# DL3860C – Adenylyl cyclase, Arabidopsis thaliana

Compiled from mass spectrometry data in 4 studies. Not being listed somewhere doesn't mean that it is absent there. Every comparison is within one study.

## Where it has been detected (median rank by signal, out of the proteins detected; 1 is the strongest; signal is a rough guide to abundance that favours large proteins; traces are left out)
mature pollen	#2000 of 3700 (1 study)
whole plant	#3800 of 10000 (1 study)

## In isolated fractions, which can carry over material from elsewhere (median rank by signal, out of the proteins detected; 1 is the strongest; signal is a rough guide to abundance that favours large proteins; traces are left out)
cell suspension culture, soluble fraction	#930 of 6000 (1 study)

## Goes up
seeds of Arabidopsis thaliana accession Col-0; imbibed (48 h) vs freshly harvested seeds, polysomal fraction: 6.7× (n=3)

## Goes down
seeds of Arabidopsis thaliana accession Cvi-0 vs seeds of Arabidopsis thaliana accession Col-0; Cvi-0 vs Col-0, imbibed seeds, polysomal fraction: 5.7× (n=3)